# Histone H4 (Hist2h4) in Mus musculus

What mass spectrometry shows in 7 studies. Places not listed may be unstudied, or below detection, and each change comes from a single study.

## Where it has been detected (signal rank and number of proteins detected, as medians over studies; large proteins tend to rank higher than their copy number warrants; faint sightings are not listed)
- anterior presomitic mesoderm; no. 5 of 7500 (1 study)
- posterior presomitic mesoderm; no. 5 of 7400 (1 study)
- somites; no. 8 of 7500 (1 study)
- fibroblasts; no. 31 of 7900 (1 study)
- tendon; no. 24 of 2300 (1 study)
- NSC-34 cells; no. 73 of 6300 (1 study)
- MH22a cells; no. 130 of 6300 (1 study)
- N9 microglia; no. 150 of 6300 (1 study)
- cortical astrocytes; no. 400 of 6500 (1 study)

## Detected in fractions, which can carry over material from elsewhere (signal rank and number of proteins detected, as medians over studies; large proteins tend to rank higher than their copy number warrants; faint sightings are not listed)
- hippocampus, autophagic vesicles; no. 310 of 1800 (1 study)

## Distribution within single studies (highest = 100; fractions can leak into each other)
- kidney 100, liver 45, brain 43

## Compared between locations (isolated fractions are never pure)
- kidney vs brain [Mus musculus]: 2.3x higher (n=2)